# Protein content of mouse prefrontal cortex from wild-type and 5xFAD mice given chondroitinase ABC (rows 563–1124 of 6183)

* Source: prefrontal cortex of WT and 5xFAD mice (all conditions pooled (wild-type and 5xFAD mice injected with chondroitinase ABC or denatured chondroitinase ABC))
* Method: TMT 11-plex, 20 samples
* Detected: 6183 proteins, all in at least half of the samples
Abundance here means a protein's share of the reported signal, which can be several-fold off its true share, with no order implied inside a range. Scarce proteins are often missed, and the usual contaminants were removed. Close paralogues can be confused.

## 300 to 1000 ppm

* 6430548M08Rik
* Ablim1
* Acadvl
* Acot9
* Acsl1
* Actc1
* Actr10
* Actr3b
* Adap1
* Adgrb1
* Adgrl3
* Adss
* Agk
* Ahsa1
* Aldh4a1
* Aldh7a1
* Aldh9a1
* Alg2
* Anxa7
* Ap1m1
* Ap2s1
* App
* Appl1
* Arcn1
* Arfgef3
* Arhgap1
* Arhgap32
* Arhgap44
* Arhgef7
* Arpc4
* Asap1
* Atp1b2
* Atp1b3
* Atp5c1
* Atp5pf
* Atp6v0c
* Atp6v1d
* Atp6v1g2
* Auh
* Bcan
* Bdh1
* Birc6
* Bphl
* C1qbp
* Cab39
* Cacna2d3
* Cadps2
* Camk4
* Cbr1
* Cct6a
* Cd81
* Cdc42
* Cdk5
* Cep170b
* Clasp1
* Cmas
* Cnot1
* Cnrip1
* Cntn2
* Cntnap2
* Copb1
* Copb2
* Cops2
* Cops3
* Cops6
* Coro2b
* Cox6b1
* Cpne6
* Csde1
* Ctsb
* Cul1
* Cyfip1
* Cyp46a1
* Cyrib
* Daam1
* Dbi
* Dbnl
* Dclk2
* Ddx17
* Dhx15
* Dip2b
* Dlgap4
* Dlst
* Dock3
* Eef1a2
* Eftud2
* Eif2s1
* Eif3l
* Eif4b
* Epb41l3
* Ephx2
* Epm2aip1
* Epn1
* Esd
* Etfdh
* Exoc1
* Exoc2
* Exoc8
* Ezr
* Faah
* Fabp3
* Fabp5
* Fkbp4
* Flna
* Fry
* G6pdx
* Gabbr1
* Gabbr2
* Gad2
* Ganab
* Gatd3
* Glo1
* Gna13
* Gnai1
* Gnai2
* Gnb5
* Gng2
* Gnl1
* Gpd1l
* Gpm6a
* Gpm6b
* Gpr158
* Grb2
* Gripap1
* Grm5
* Gstm1
* Gucy1a2
* H4c1
* Hgs
* Hip1r
* Hmgb1
* Hnrnpa3
* Hnrnpr
* Hnrnpu
* Homer1
* Hpca
* Hpx
* Hsd17b10
* Hsd17b4
* Hspa2
* Hspe1
* Iars1
* Igh
* Ilf2
* Ilf3
* Impa1
* Inpp4a
* Ipo9
* Iqsec2
* Itgav
* Khsrp
* Ktn1
* Lamc1
* Lasp1
* Macf1
* Madd
* Map2k1
* Map2k4
* Mapre2
* Mars1
* Mon2
* Msn
* Mtch1
* Mtco2
* Mthfd1l
* Myef2
* Ncam1
* Nceh1
* Ndufa4
* Ndufab1
* Ndufb10
* Nebl
* Nfasc
* Nipsnap1
* Nomo1
* Nono
* Nos1
* Nptx1
* Ntm
* Nudc
* Nwd2
* Oat
* Oga
* Omg
* Opcml
* Pa2g4
* Pde1a
* Pdhx
* Pdpk1
* Pdxk
* Pgd
* Pgp
* Phgdh
* Phyhipl
* Pip5k1c
* Pitpnm1
* Plcl2
* Ppib
* Ppid
* Ppp1cb
* Ppp1r21
* Ppp1r7
* Ppp1r9b
* Ppp2r2a
* Ppp2r5d
* Prepl
* Prex1
* Prkca
* Psma1
* Psma4
* Psma6
* Psmc3
* Psmd11
* Psmd12
* Psmd13
* Psmd6
* Ptk2
* Ptpa
* Ptprd
* Pura
* Pzp
* Rab10
* Rab18
* Rab1b
* Rab5c
* Rabggta
* Rack1
* Ralgapa1
* Ranbp2
* Rap1gap2
* Rasgrf2
* Rbm14
* Rhob
* Rims1
* Rpl7a
* Rpn1
* Rpn2
* Rps10
* Rps27a
* Rps3a
* Rps4x
* Rrbp1
* Sacs
* Sae1
* Sars
* Scai
* Scamp1
* Sec24c
* Septin11
* Septin6
* Septin9
* Sf3b3
* Sfxn3
* Sgip1
* Skp1
* Slc4a10
* Slk
* Sncb
* Snd1
* Snx27
* Sod2
* Spag9
* Srgap2
* Srgap3
* St13
* Stam
* Strap
* Stxbp5l
* Sugt1
* Tanc2
* Tecpr1
* Tom1l2
* Top2b
* Tpr
* Tprg1l
* Tpt1
* Trim2
* Trim28
* Tuba1a
* Uba2
* Ube2n
* Ube3a
* Uchl1
* Upf1
* Usp14
* Vapb
* Vat1l
* Vps11
* Vps26b
* Vps50
* Vps51
* Vwa8
* Wasf1
* Wdr47
* Xpo7
* Ywhag

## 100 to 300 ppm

* Abcb1a
* Abce1
* Abhd12
* Acaa1a
* Acad9
* Acot13
* Acsf2
* Acsl4
* Actn4
* Adk
* Adss1
* Agpat3
* Ajm1
* Ak5
* Akap5
* Aldh1b1
* Ampd2
* Api5
* Arf6
* Arfgap1
* Asah1
* Astn1
* Atad3a
* Atp6v1f
* Atp8a1
* Atxn10
* Bcap31
* Bcas3
* Bcr
* Brsk1
* Brsk2
* Bzw1
* Cadm2
* Camsap2
* Capn5
* Ccar2
* Cdc37
* Cdkl5
* Chl1
* Cisd1
* Ckap4
* Clic4
* Clta
* Clu
* Clybl
* Cmpk1
* Copg1
* Cops5
* Coro1b
* Cracdl
* Csnk2a1
* Csrp1
* Ctnnd1
* Cttn
* Cttnbp2
* Cul2
* Cyc1
* Cyld
* D630045J12Rik
* Ddx6
* Dhrs1
* Diaph1
* Dlgap2
* Dnajc11
* Dnajc13
* Dnm1
* Dock4
* Eef1a1
* Efr3b
* Ehd1
* Eif2s3x
* Eif3b
* Eif3c
* Eif4g2
* Eif5
* Epha4
* Erc1
* Eri3
* Erlin2
* Erp29
* Etf1
* Etfb
* Exoc5
* FAM120A
* Fbxl16
* Fbxo41
* Fech
* Fermt2
* Flad1
* Flii
* Fn1
* Fsd1
* Fth1
* Fubp1
* Fus
* G3bp2
* Gak
* Gas7
* Gdap1
* Gk
* Gnaq
* Gnas
* Gng3
* Grin2a
* Grin2b
* Grm2
* Hibch
* Hmgcs1
* Hmox2
* Hnrnph2
* Hnrnpul1
* Hp1bp3
* Hprt
* Hsbp1
* Inf2
* Inpp1
* Itpa
* Ivd
* Kars
* Kbtbd11
* Kif1a
* Kif5b
* Klc1
* Klc2
* Lactb
* Lancl1
* Lmnb2
* Lrrc47
* Lrrc57
* Macroh2a1
* Map4
* Map7d1
* Map7d2
* Mat2a
* Mcu
* Mecp2
* Mfn2
* Mgll
* Mink1
* mKIAA0743
* Mtarc2
* Mtcl3
* Mtx2
* Myo6
* Naa15
* Nampt
* Nap1l1
* Nap1l4
* Nckipsd
* Ndufa12
* Ndufa5
* Ndufa8
* Nefh
* Negr1
* Nfs1
* Nisch
* Nln
* Nploc4
* Npm1
* Nptxr
* Nt5c3a
* Numa1
* Oplah
* Osbpl1a
* Otub1
* P4hb
* Pak1
* Parp1
* Pcbp1
* Pcyox1
* Pdia6
* Pfn2
* Phb1
* Pitrm1
* Pkp4
* Plaa
* Plcg1
* Plcl1
* Plxna2
* Plxnb2
* Ppm1h
* Ppp2r5e
* Ppp3cb
* Prkcd
* Prmt1
* Psip1
* Psma5
* Psmb1
* Psmb2
* Psmb4
* Psmc1
* Psmc6
* Psme1
* Pspc1
* Ptbp2
* Ptpn23
* Rab14
* Rab35
* Rab3b
* Rab5a
* Rab5b
* Rangap1
* Rasal2
* Rdx
* Rgs14
* Rnf14
* Rnpep
* Rpl10a
* Rpl23
* Rpl23a
* Rpl7
* Rps6
* Rps7
* Rpsa
* Rtraf
* Ruvbl2
* Sacm1l
* Scamp5
* Sec22b
* Septin2
* Serbp1
* Sfxn1
* Sh3gl1
* Slc12a2
* Slc27a4
* Slc6a1
* Slc6a11
* Slc6a17
* Snx1
* Snx5
* Sod1
* Sorl1
* Sort1
* Sptan1
* Srrm2
* Srsf1
* Stk39
* Strn
* Stub1
* Stx12
* Stxbp5
* Tardbp
* Tbc1d24
* Thy1
* Tom1
* Trap1
* Trim3
* Txnrd1
* Uba3
* Ube2k
* Uqcrb
* Usp15
* Usp24
* Vamp2
* Vat1
* Vcam1
* Vcpip1
* Vps45
* Vps52
* Vps53
* Wdr37
* Wdr44
* Wdr48
* Wfs1
* Wnk2
* Ywhab